== Integral membrane protein DGCR2/IDD (Dgcr2), Mus musculus ==

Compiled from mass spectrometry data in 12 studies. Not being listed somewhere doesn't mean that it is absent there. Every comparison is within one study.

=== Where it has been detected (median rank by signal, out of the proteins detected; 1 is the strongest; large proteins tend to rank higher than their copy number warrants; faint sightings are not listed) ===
MIN6 cells — #3900 of 8300 (1 study)
cortical neurons — #4700 of 8600 (1 study)
NIH-3T3 cells — #4500 of 6800 (1 study)
hypothalamus — #4400 of 6300 (1 study)
hippocampal neurons — #5100 of 8000 (1 study)
thymus — #5100 of 8000 (1 study)

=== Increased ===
primary CD4+ T cells from mice transduced with an empty vector | CD3/CD28 activation for 24 h vs non-stimulated, empty vector | 1.9-fold (n=4)
primary CD4+ T cells from mice transduced with an empty vector | CD3/CD28 activation for 48 h vs non-stimulated, empty vector | 2.4-fold (n=4)
sorted male germ cells from mouse testis | early pachytene vs zygotene spermatocytes | quantified only in Early pachytene (n=3)

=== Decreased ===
mouse embryonic fibroblasts and early iPSC colonies during reprogramming with Yamanaka factors | CYLD-deficient vs wild-type, day 3 of reprogramming | 2.4-fold (n=3)
mouse EPP2 pancreatic cancer cells with doxycycline-induced Cas9 | 50 nM rapamycin (40 h) vs DMSO in Ctu1 knockout cells | 1.8-fold (n=5)
sorted male germ cells from mouse testis | early diplotene vs late pachytene spermatocytes | quantified only in Late pachytene (n=3)

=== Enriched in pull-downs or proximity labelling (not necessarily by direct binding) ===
anti-GFP pull-downs from mouse mCCD cortical collecting duct cells | Nedd4-2-GFP pull-down vs GFP alone, both treated with MG132 and chloroquine for 4 h | quantified only in Nedd4-2-GFP (n=3)

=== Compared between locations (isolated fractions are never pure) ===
extracellular vesicles from mouse 4T1 breast cancer cells | MoVes vs small EVs | 2.4-fold lower (n=3)